Title: Synaptojanin (unc-26), Caenorhabditis elegans [G5ECL2]

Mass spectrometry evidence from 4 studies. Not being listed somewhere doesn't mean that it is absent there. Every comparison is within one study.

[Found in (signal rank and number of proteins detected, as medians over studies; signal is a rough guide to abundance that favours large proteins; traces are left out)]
• whole animal  #2800 of 6000 (1 study)
• whole organism  #3300 of 5300 (1 study)
• young adult  #3500 of 5400 (1 study)

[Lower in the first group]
• insoluble fraction of lysate from non-synchronized hsp-17 deletion Caenorhabditis elegans heated at 37 °C; added Sip1 vs no added chaperone: 2× (n=4)

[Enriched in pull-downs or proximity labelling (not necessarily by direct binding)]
• streptavidin pull-downs from Caenorhabditis elegans worms; UFD-3 TurboID pull-down vs no TurboID control: quantified only in UFD-3 TurboID (n=3)